Arabidopsis thaliana At5g64090 – hyccin [AT5G64090]

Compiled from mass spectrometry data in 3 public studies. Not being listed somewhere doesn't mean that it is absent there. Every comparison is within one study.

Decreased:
  gun1-101 clpc1 double mutant (20 days) vs wild type (11 days) — seedlings of Arabidopsis thaliana Col-0 — 4.3-fold (n=3)

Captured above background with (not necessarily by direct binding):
  TurboID-YFP-LTI6b pull-down vs no-bait background control, in Col-0 — streptavidin pull-downs from 5-day-old Arabidopsis thaliana whole seedlings — quantified only in Col-0 LTI6b bait (n=3)
  TurboID-YFP-LTI6b pull-down vs untagged Col-0 background — streptavidin pull-downs from biotin-treated Col-0 seedlings expressing TurboID-YFP-LTI6b vs streptavidin pull-downs from biotin-treated Col-0 seedlings without TurboID construct — quantified only in LTI6b in Col-0 (n=3)

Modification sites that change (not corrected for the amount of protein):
  T425 phosphorylation (AT5G64090): phosphate vs phosphate-starved — Arabidopsis thaliana suspension cell cultures — 2.9-fold higher (n=4)
  T425 phosphorylation (AT5G64090): phosphite vs phosphate-starved — Arabidopsis thaliana suspension cell cultures — 3.4-fold higher (n=3)
  T434 phosphorylation (AT5G64090): phosphate vs phosphate-starved — Arabidopsis thaliana suspension cell cultures — 3.6-fold higher (n=4)
  T434 phosphorylation (AT5G64090): phosphite vs phosphate-starved — Arabidopsis thaliana suspension cell cultures — 4.2-fold higher (n=3)